## PRKAR1A cAMP-dependent protein kinase type I-alpha regulatory subunit in Macaca mulatta

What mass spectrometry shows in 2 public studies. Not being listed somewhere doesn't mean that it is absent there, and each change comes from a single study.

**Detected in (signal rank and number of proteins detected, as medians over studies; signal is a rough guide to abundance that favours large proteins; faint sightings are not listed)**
  heart | rank 550 of 3300 (1 study)
  aortic arch | rank 700 of 4800 (1 study)
  femoral artery | rank 660 of 3500 (1 study)
  spleen | rank 930 of 6400 (1 study)
  carotid artery | rank 790 of 4500 (1 study)
  skeletal muscle | rank 580 of 2000 (1 study)
  lung | rank 1200 of 6200 (1 study)
  seminal plasma | rank 610 of 1600 (1 study)
  femoral vein | rank 880 of 3300 (1 study)
  cecum | rank 1300 of 6500 (1 study)
  adrenal gland | rank 1700 of 7100 (1 study)
  duodenum | rank 1700 of 5900 (1 study)
  thyroid gland | rank 1600 of 5000 (1 study)
  facial skin | rank 1400 of 3400 (1 study)
  hypothalamus | rank 1800 of 6100 (1 study)
  pancreas | rank 1800 of 5300 (1 study)
  kidney | rank 1900 of 5900 (1 study)
  superior temporal gyrus | rank 2000 of 6000 (1 study)
  ileocecum | rank 1900 of 5300 (1 study)
  stomach | rank 2100 of 6600 (1 study)
  pituitary gland | rank 2300 of 7200 (1 study)
  ovary | rank 1800 of 4400 (1 study)
  supramarginal gyrus | rank 2200 of 6200 (1 study)
  hippocampus | rank 2200 of 5800 (1 study)
  thymus | rank 2400 of 6800 (1 study)
  liver | rank 2100 of 4900 (1 study)
  skin of back | rank 2300 of 5300 (1 study)
  frontal pole | rank 2400 of 6000 (1 study)
  uterus | rank 2300 of 4800 (1 study)
  fallopian tube | rank 2700 of 6400 (1 study)